Lipid profile of human urinary tract cancer cell lines

Urinary tract cancer cell lines, largely of bladder origin, from a large cancer cell line encyclopedia were cultured without treatment. A targeted reversed-phase LC-MS method on a triple quadrupole in positive mode measured lipids extracted with isopropanol, covering choline phospholipids, sphingomyelins, lysophospholipids, glycerolipids and cholesteryl esters.

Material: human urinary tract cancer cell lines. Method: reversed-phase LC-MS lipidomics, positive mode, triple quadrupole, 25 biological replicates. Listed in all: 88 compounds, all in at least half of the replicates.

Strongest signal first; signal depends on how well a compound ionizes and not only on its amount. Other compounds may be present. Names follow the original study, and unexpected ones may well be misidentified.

• PC 34:1
• PC 32:1
• PC 36:2
• PC 34:2
• SM 40:1;O2
• SM 34:1;O2
• PC 36:1
• PC 36:3
• SM with a 24:1 acyl chain
• SM with a 22:1 acyl chain
• PC 32:2
• PC 36:4
• PC 32:0
• PC 38:2
• SM 34:2;O2
• PC 38:4
• PC 38:5
• PC 38:6
• CE 18:1
• TG 52:2
• SM with a 14:0 acyl chain
• LPC 16:0
• TG 54:3
• CE 20:4
• TG 52:3
• PC 34:3
• TG 50:2
• SM with a 24:0 acyl chain	seen in 23 of 25
• LPC 20:3
• CE 18:2
• TG 50:1
• LPC 18:0
• LPC 20:4
• TG 54:2
• LPC 18:1
• TG 52:1
• CE 22:6
• PC 34:4	seen in 23 of 25
• TG 54:4
• DG 34:2
• CE 16:1
• TG 56:8	seen in 24 of 25
• TG 48:2
• TG 50:3
• LPE 18:0
• TG 48:1	seen in 24 of 25
• TG 56:3
• TG 54:6
• SM with a 18:1 acyl chain
• DG 34:1
• TG 56:6	seen in 18 of 25
• TG 54:5	seen in 23 of 25
• PC 40:6	seen in 24 of 25
• TG 56:7	seen in 21 of 25
• CE 16:0
• TG 52:4	seen in 22 of 25
• DG 36:1
• CE 20:5
• TG 54:7	seen in 21 of 25
• CE 20:3
• TG 56:5	seen in 23 of 25
• DG 36:2
• SM with a 18:0 acyl chain	seen in 24 of 25
• LPE 18:1
• TG 56:4	seen in 24 of 25
• TG 46:1	seen in 23 of 25
• TG 46:2	seen in 19 of 25
• TG 48:0
• LPE 22:6	seen in 23 of 25
• TG 56:2	seen in 22 of 25
• TG 58:7	seen in 24 of 25
• TG 46:0	seen in 19 of 25
• TG 54:1	seen in 20 of 25
• TG 50:0	seen in 18 of 25
• LPC 22:6	seen in 24 of 25
• TG 58:6	seen in 24 of 25
• CE 18:0
• TG 48:3	seen in 21 of 25
• TG 58:8	seen in 20 of 25
• CE 18:3	seen in 24 of 25
• LPE 20:4	seen in 23 of 25
• LPC 16:1	seen in 23 of 25
• TG 52:5	seen in 14 of 25
• LPE 16:0	seen in 24 of 25
• SM with a 18:2 acyl chain	seen in 20 of 25
• CE 14:0
• LPC 14:0	seen in 17 of 25
• LPC 18:2	seen in 16 of 25

Phosphatidylcholines with 32 to 36 acyl carbons, PC 34:1, PC 32:1, PC 36:2 and PC 34:2, give the top signals, followed by SM 40:1;O2. Triacylglycerols and cholesteryl esters register weaker signals, but positive-mode response differs by class, so this is not a statement about amounts.